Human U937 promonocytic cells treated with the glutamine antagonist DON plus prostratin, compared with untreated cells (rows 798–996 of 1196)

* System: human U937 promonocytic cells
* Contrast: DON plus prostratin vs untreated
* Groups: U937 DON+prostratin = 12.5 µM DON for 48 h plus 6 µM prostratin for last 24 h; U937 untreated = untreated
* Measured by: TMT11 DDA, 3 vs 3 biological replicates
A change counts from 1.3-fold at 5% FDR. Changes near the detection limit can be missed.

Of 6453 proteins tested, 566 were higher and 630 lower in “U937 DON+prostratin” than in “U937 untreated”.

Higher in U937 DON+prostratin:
FAHD1 (Oxaloacetate tautomerase FAHD1, mitochondrial): 1.4-fold, 3/3 agree; NAGK (N-acetyl-D-glucosamine kinase): 1.4-fold, 3/3 agree; TXN2 (Thioredoxin, mitochondrial): 1.4-fold, 3/3 agree; APOOL (MICOS complex subunit MIC27): 1.4-fold, 3/3 agree; ISOC2 (Isochorismatase domain-containing protein 2): 1.4-fold, 3/3 agree; SLC27A3 (Long-chain fatty acid transport protein 3): 1.4-fold, 3/3 agree; LPGAT1 (Acyl-CoA:lysophosphatidylglycerol acyltransferase 1): 1.4-fold, 3/3 agree; DPM3 (Dolichol-phosphate mannosyltransferase subunit 3): 1.4-fold, 3/3 agree; DHX57 (Putative ATP-dependent RNA helicase DHX57): 1.4-fold, 3/3 agree; PCYOX1L (Prenylcysteine oxidase 1-like): 1.4-fold, 3/3 agree; EMC4 (ER membrane protein complex subunit 4): 1.4-fold, 3/3 agree; NIPSNAP3A (Protein NipSnap homolog 3A): 1.4-fold, 3/3 agree; NFU1 (NFU1 iron-sulfur cluster scaffold homolog, mitochondrial): 1.4-fold, 3/3 agree; PIP4K2C (Phosphatidylinositol 5-phosphate 4-kinase type-2 gamma): 1.4-fold, 3/3 agree; STX4 (Syntaxin-4): 1.4-fold, 3/3 agree; ABCF1 (ATP-binding cassette sub-family F member 1): 1.4-fold, 3/3 agree; APRT (Adenine phosphoribosyltransferase): 1.4-fold, 3/3 agree; EMC6 (ER membrane protein complex subunit 6): 1.4-fold, 3/3 agree.
DHRS9 (Dehydrogenase/reductase SDR family member 9): 1.4-fold, 3/3 agree; CHPF2 (Chondroitin sulfate glucuronyltransferase): 1.4-fold, 3/3 agree; ETHE1 (Persulfide dioxygenase ETHE1, mitochondrial): 1.4-fold, 3/3 agree; TRAF3IP3 (TRAF3-interacting JNK-activating modulator): 1.4-fold, 3/3 agree; TMEM41B (Transmembrane protein 41B): 1.3-fold, 3/3 agree; ABCB8 (Mitochondrial potassium channel ATP-binding subunit): 1.3-fold, 3/3 agree; HDGFL3 (Hepatoma-derived growth factor-related protein 3): 1.3-fold, 3/3 agree; SURF1 (Surfeit locus protein 1): 1.3-fold, 3/3 agree; CD101 (Immunoglobulin superfamily member 2): 1.3-fold, 3/3 agree; RAB35 (Ras-related protein Rab-35): 1.3-fold, 3/3 agree; LPXN (Leupaxin): 1.3-fold, 3/3 agree; ITPRIP (Inositol 1,4,5-trisphosphate receptor-interacting protein): 1.3-fold, 3/3 agree; FHL3 (Four and a half LIM domains protein 3): 1.3-fold, 3/3 agree; ATP2A2 (Sarcoplasmic/endoplasmic reticulum calcium ATPase 2): 1.3-fold, 3/3 agree; FBXL12 (F-box/LRR-repeat protein 12): 1.3-fold, 3/3 agree; UHRF2 (E3 ubiquitin-protein ligase UHRF2): 1.3-fold, 3/3 agree; USP11 (Ubiquitin carboxyl-terminal hydrolase 11): 1.3-fold, 3/3 agree; HMGCL (Hydroxymethylglutaryl-CoA lyase, mitochondrial): 1.3-fold, 3/3 agree.
KIAA2013 (Uncharacterized protein KIAA2013): 1.3-fold, 3/3 agree; DOCK10 (Dedicator of cytokinesis protein 10): 1.3-fold, 3/3 agree; POLG2 (DNA polymerase subunit gamma-2): 1.3-fold, 3/3 agree; MTMR12 (Myotubularin-related protein 12): 1.3-fold, 3/3 agree; MAP4K1 (Mitogen-activated protein kinase kinase kinase kinase 1): 1.3-fold, 3/3 agree; NNT (NAD(P) transhydrogenase, mitochondrial): 1.3-fold, 3/3 agree; FERMT3 (Fermitin family homolog 3): 1.3-fold, 3/3 agree; ALG1 (Chitobiosyldiphosphodolichol beta-mannosyltransferase): 1.3-fold, 3/3 agree; RPA3 (Replication protein A 14 kDa subunit): 1.3-fold, 3/3 agree; GNAI2 (Guanine nucleotide-binding protein G(i) subunit alpha-2): 1.3-fold, 3/3 agree; PURB (Transcriptional regulator protein Pur-beta): 1.3-fold, 3/3 agree; GANAB (Neutral alpha-glucosidase AB): 1.3-fold, 3/3 agree; KIF13B (Kinesin-like protein KIF13B): 1.3-fold, 3/3 agree; ADAP1 (Arf-GAP with dual PH domain-containing protein 1): 1.3-fold, 3/3 agree; IDH3G (Isocitrate dehydrogenase [NAD] subunit gamma, mitochondrial): 1.3-fold, 3/3 agree; MTX2 (Metaxin-2): 1.3-fold, 3/3 agree; B3GAT3 (Galactosylgalactosylxylosylprotein 3-beta-glucuronosyltransferase 3): 1.3-fold, 3/3 agree; OXCT1 (Succinyl-CoA:3-ketoacid coenzyme A transferase 1, mitochondrial): 1.3-fold, 3/3 agree.
COX7A2 (Cytochrome c oxidase subunit 7A2, mitochondrial): 1.3-fold, 3/3 agree; GNG5 (Guanine nucleotide-binding protein G(I)/G(S)/G(O) subunit gamma-5): 1.3-fold, 3/3 agree; CLN5 (Bis(monoacylglycero)phosphate synthase CLN5): 1.3-fold, 3/3 agree; STING1 (Stimulator of interferon genes protein): 1.3-fold, 3/3 agree; RAB24 (Ras-related protein Rab-24): 1.3-fold, 3/3 agree; ARID4A (AT-rich interactive domain-containing protein 4A): 1.3-fold, 3/3 agree; WDR76 (WD repeat-containing protein 76): 1.3-fold, 3/3 agree; MECP2 (Methyl-CpG-binding protein 2): 1.3-fold, 3/3 agree; HADHB (Trifunctional enzyme subunit beta, mitochondrial): 1.3-fold, 3/3 agree; PDIA5 (Protein disulfide-isomerase A5): 1.3-fold, 3/3 agree; ERGIC2 (Endoplasmic reticulum-Golgi intermediate compartment protein 2): 1.3-fold, 3/3 agree; CYB5R3 (NADH-cytochrome b5 reductase 3): 1.3-fold, 3/3 agree; HSDL2 (Hydroxysteroid dehydrogenase-like protein 2): 1.3-fold, 3/3 agree; TIMM10B (Mitochondrial import inner membrane translocase subunit Tim10 B): 1.3-fold, 3/3 agree; NSDHL (Sterol-4-alpha-carboxylate 3-dehydrogenase, decarboxylating): 1.3-fold, 3/3 agree; WDR45 (WD repeat domain phosphoinositide-interacting protein 4): 1.3-fold, 3/3 agree; PDLIM7 (PDZ and LIM domain protein 7): 1.3-fold, 3/3 agree; TOR1A (Torsin-1A): 1.3-fold, 3/3 agree.
DLST (Dihydrolipoyllysine-residue succinyltransferase component of 2-oxoglutarate dehydrogenase complex, mitochondrial): 1.3-fold, 3/3 agree; YES1 (Tyrosine-protein kinase Yes): 1.3-fold, 3/3 agree; SH3RF1 (E3 ubiquitin-protein ligase SH3RF1): 1.3-fold, 3/3 agree; OAS3 (2'-5'-oligoadenylate synthase 3): 1.3-fold, 3/3 agree; PKMYT1 (Membrane-associated tyrosine- and threonine-specific cdc2-inhibitory kinase): 1.3-fold, 3/3 agree; AGPAT2 (1-acyl-sn-glycerol-3-phosphate acyltransferase beta): 1.3-fold, 3/3 agree; MCAT (Malonyl-CoA-acyl carrier protein transacylase, mitochondrial): 1.3-fold, 3/3 agree; RCN1 (Reticulocalbin-1): 1.3-fold, 3/3 agree; FLOT1 (Flotillin-1): 1.3-fold, 3/3 agree; BCL2 (Apoptosis regulator Bcl-2): 1.3-fold, 3/3 agree; HSCB (Iron-sulfur cluster co-chaperone protein HscB): 1.3-fold, 3/3 agree; CORO1B (Coronin-1B): 1.3-fold, 3/3 agree; AGAP2 (Arf-GAP with GTPase, ANK repeat and PH domain-containing protein 2): 1.3-fold, 3/3 agree; KIFAP3 (Kinesin-associated protein 3): 1.3-fold, 3/3 agree; PDHA1 (Pyruvate dehydrogenase E1 component subunit alpha, somatic form, mitochondrial): 1.3-fold, 3/3 agree; VAV1 (Proto-oncogene vav): 1.3-fold, 3/3 agree; FAHD2A (Oxaloacetate tautomerase FAHD2A, mitochondrial): 1.3-fold, 3/3 agree; CLYBL (Citramalyl-CoA lyase, mitochondrial): 1.3-fold, 3/3 agree.
TMEM205 (Transmembrane protein 205): 1.3-fold, 3/3 agree; RAB23 (Ras-related protein Rab-23): 1.3-fold, 3/3 agree; RHOC (Rho-related GTP-binding protein RhoC): 1.3-fold, 3/3 agree; BIN3 (Bridging integrator 3): 1.3-fold, 3/3 agree; TOR4A (Torsin-4A): 1.3-fold, 3/3 agree; DGKA (Diacylglycerol kinase alpha): 1.3-fold, 3/3 agree; GNAS (Guanine nucleotide-binding protein G(s) subunit alpha isoforms XLas): 1.3-fold, 3/3 agree; SUMF2 (Inactive C-alpha-formylglycine-generating enzyme 2): 1.3-fold, 3/3 agree; NIPSNAP1 (Protein NipSnap homolog 1): 1.3-fold, 3/3 agree; MYDGF (Myeloid-derived growth factor): 1.3-fold, 3/3 agree.

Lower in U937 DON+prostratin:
CLUH (Clustered mitochondria protein homolog): 1.4-fold, 3/3 agree; IMP4 (U3 small nucleolar ribonucleoprotein protein IMP4): 1.4-fold, 3/3 agree; SNRPB2 (U2 small nuclear ribonucleoprotein B''): 1.4-fold, 3/3 agree; RPS8 (Small ribosomal subunit protein eS8): 1.4-fold, 3/3 agree; IPO7 (Importin-7): 1.4-fold, 3/3 agree; TDP1 (Tyrosyl-DNA phosphodiesterase 1): 1.4-fold, 3/3 agree; CAB39 (Calcium-binding protein 39): 1.4-fold, 3/3 agree; SLC38A2 (Sodium-coupled neutral amino acid symporter 2): 1.4-fold, 3/3 agree; GGA2 (ADP-ribosylation factor-binding protein GGA2): 1.4-fold, 3/3 agree.
KIAA0930 (Uncharacterized protein KIAA0930): 1.4-fold, 3/3 agree; C9orf40 (Uncharacterized protein C9orf40): 1.4-fold, 3/3 agree; MTERF3 (Transcription termination factor 3, mitochondrial): 1.4-fold, 3/3 agree; BTF3L4 (Transcription factor BTF3 homolog 4): 1.4-fold, 3/3 agree; WBP4 (WW domain-binding protein 4): 1.4-fold, 3/3 agree; PRORP (Mitochondrial ribonuclease P catalytic subunit): 1.4-fold, 3/3 agree; RRBP1 (Ribosome-binding protein 1): 1.4-fold, 3/3 agree; DDX28 (Probable ATP-dependent RNA helicase DDX28): 1.4-fold, 3/3 agree; RPL5 (Large ribosomal subunit protein uL18): 1.4-fold, 3/3 agree.
RPL26 (Large ribosomal subunit protein uL24): 1.4-fold, 3/3 agree; CDV3 (Protein CDV3 homolog): 1.4-fold, 3/3 agree; NCL (Nucleolin): 1.4-fold, 3/3 agree; RPL30 (Large ribosomal subunit protein eL30): 1.4-fold, 3/3 agree; GSE1 (Genetic suppressor element 1): 1.4-fold, 3/3 agree; ZNG1B (Zinc-regulated GTPase metalloprotein activator 1B): 1.4-fold, 3/3 agree; RPL23A (Large ribosomal subunit protein uL23): 1.4-fold, 3/3 agree; MBD3 (Methyl-CpG-binding domain protein 3): 1.4-fold, 3/3 agree; SNX17 (Sorting nexin-17): 1.4-fold, 3/3 agree.
ZHX1 (Zinc fingers and homeoboxes protein 1): 1.4-fold, 3/3 agree; DDX19B (ATP-dependent RNA helicase DDX19B): 1.4-fold, 3/3 agree; CEBPZ (CCAAT/enhancer-binding protein zeta): 1.4-fold, 3/3 agree; AKT1S1 (Proline-rich AKT1 substrate 1): 1.4-fold, 3/3 agree; RPL35 (Large ribosomal subunit protein uL29): 1.4-fold, 3/3 agree; NUF2 (Kinetochore protein Nuf2): 1.4-fold, 3/3 agree; RAD54L2 (Helicase ARIP4): 1.4-fold, 3/3 agree; RPL22 (Large ribosomal subunit protein eL22): 1.4-fold, 3/3 agree; RPL8 (Large ribosomal subunit protein uL2): 1.4-fold, 3/3 agree.
SLC39A10 (Zinc transporter ZIP10): 1.4-fold, 3/3 agree; DMXL2 (DmX-like protein 2): 1.4-fold, 3/3 agree; CEP72 (Centrosomal protein of 72 kDa): 1.4-fold, 3/3 agree; YJU2 (Splicing factor YJU2): 1.4-fold, 3/3 agree; NOM1 (Nucleolar MIF4G domain-containing protein 1): 1.4-fold, 3/3 agree; GATAD2A (Transcriptional repressor p66-alpha): 1.4-fold, 3/3 agree; YEATS4 (YEATS domain-containing protein 4): 1.4-fold, 3/3 agree; CHMP5 (Charged multivesicular body protein 5): 1.4-fold, 3/3 agree; PRRC2C (Protein PRRC2C): 1.4-fold, 3/3 agree.
TRIR (Telomerase RNA component interacting RNase): 1.4-fold, 3/3 agree; TENT4B (Terminal nucleotidyltransferase 4B): 1.4-fold, 3/3 agree; KDM5C (Lysine-specific demethylase 5C): 1.4-fold, 3/3 agree; COA6 (Cytochrome c oxidase assembly factor 6 homolog): 1.4-fold, 3/3 agree; DNAAF5 (Dynein axonemal assembly factor 5): 1.4-fold, 3/3 agree; GPATCH8 (G patch domain-containing protein 8): 1.4-fold, 3/3 agree; TALDO1 (Transaldolase): 1.4-fold, 3/3 agree; R3HDM1 (R3H domain-containing protein 1): 1.4-fold, 3/3 agree; RWDD4 (RWD domain-containing protein 4): 1.4-fold, 3/3 agree.
PSME3 (Proteasome activator complex subunit 3): 1.4-fold, 3/3 agree; STMN1 (Stathmin): 1.4-fold, 3/3 agree; SMAP (Small acidic protein): 1.4-fold, 3/3 agree; SPTAN1 (Spectrin alpha chain, non-erythrocytic 1): 1.4-fold, 3/3 agree; TRUB1 (Pseudouridylate synthase TRUB1): 1.4-fold, 3/3 agree; PCF11 (Pre-mRNA cleavage complex 2 protein Pcf11): 1.4-fold, 3/3 agree; NOC4L (Nucleolar complex protein 4 homolog): 1.4-fold, 3/3 agree; ELP4 (Elongator complex protein 4): 1.4-fold, 3/3 agree; CDC40 (Pre-mRNA-processing factor 17): 1.4-fold, 3/3 agree.
RPL27A (Large ribosomal subunit protein uL15): 1.4-fold, 3/3 agree; RAD21 (Double-strand-break repair protein rad21 homolog): 1.4-fold, 3/3 agree; RPLP0 (Large ribosomal subunit protein uL10): 1.4-fold, 3/3 agree; TBRG4 (FAST kinase domain-containing protein 4): 1.4-fold, 3/3 agree; NUDCD3 (NudC domain-containing protein 3): 1.4-fold, 3/3 agree; TMSB4X (Thymosin beta-4): 1.4-fold, 3/3 agree; C12orf57 (Protein C10): 1.4-fold, 3/3 agree; AHSA1 (Activator of 90 kDa heat shock protein ATPase homolog 1): 1.4-fold, 3/3 agree; RPS3 (Small ribosomal subunit protein uS3): 1.4-fold, 3/3 agree.
ZNF451 (E3 SUMO-protein ligase ZNF451): 1.4-fold, 3/3 agree; RSBN1 (Lysine-specific demethylase 9): 1.4-fold, 3/3 agree; ZCCHC8 (Zinc finger CCHC domain-containing protein 8): 1.4-fold, 3/3 agree; MTMR6 (Phosphatidylinositol-3,5-bisphosphate 3-phosphatase MTMR6): 1.4-fold, 3/3 agree; ZMAT2 (Zinc finger matrin-type protein 2): 1.4-fold, 3/3 agree; RRP1 (Ribosomal RNA processing protein 1 homolog A): 1.4-fold, 3/3 agree; UTP23 (rRNA-processing protein UTP23 homolog): 1.4-fold, 3/3 agree; DHX33 (ATP-dependent RNA helicase DHX33): 1.4-fold, 3/3 agree; SLC7A1 (High affinity cationic amino acid transporter 1): 1.4-fold, 3/3 agree.
CKS1B (Cyclin-dependent kinases regulatory subunit 1): 1.4-fold, 3/3 agree; NFAT5 (Nuclear factor of activated T-cells 5): 1.4-fold, 3/3 agree; RPL10A (Large ribosomal subunit protein uL1): 1.4-fold, 3/3 agree; MOB1B (MOB kinase activator 1B): 1.4-fold, 3/3 agree; HECTD1 (E3 ubiquitin-protein ligase HECTD1): 1.4-fold, 3/3 agree; DCAF15 (DDB1- and CUL4-associated factor 15): 1.4-fold, 3/3 agree; NEDD1 (Protein NEDD1): 1.4-fold, 3/3 agree; CCNH (Cyclin-H): 1.4-fold, 3/3 agree; C1orf52 (UPF0690 protein C1orf52): 1.4-fold, 3/3 agree.
CNN2 (Calponin-2): 1.4-fold, 3/3 agree; SLC5A6 (Sodium-dependent multivitamin transporter): 1.4-fold, 3/3 agree; RPS17 (Small ribosomal subunit protein eS17): 1.4-fold, 3/3 agree; ECD (Protein ecdysoneless homolog): 1.4-fold, 3/3 agree; ATF1 (Cyclic AMP-dependent transcription factor ATF-1): 1.4-fold, 3/3 agree; SDAD1 (Protein SDA1 homolog): 1.4-fold, 3/3 agree; GTF2E1 (General transcription factor IIE subunit 1): 1.4-fold, 3/3 agree; GIGYF2 (GRB10-interacting GYF protein 2): 1.4-fold, 3/3 agree; RACK1 (Small ribosomal subunit protein RACK1): 1.4-fold, 3/3 agree.